Title: PE 18:3_22:0

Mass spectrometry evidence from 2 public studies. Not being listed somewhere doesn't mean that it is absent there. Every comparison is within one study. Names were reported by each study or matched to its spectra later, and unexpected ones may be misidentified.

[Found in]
* fruit (Fragaria x ananassa) — 1 study
* leaf (Lactuca sativa) — 1 study
* fruit (Malus domestica) — 1 study
* leaf (Ocimum basilicum) — 1 study
* fruit (Solanum lycopersicum) — 1 study

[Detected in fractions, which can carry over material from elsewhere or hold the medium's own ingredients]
* skeletal muscle, mitochondria (Mus musculus) — 1 study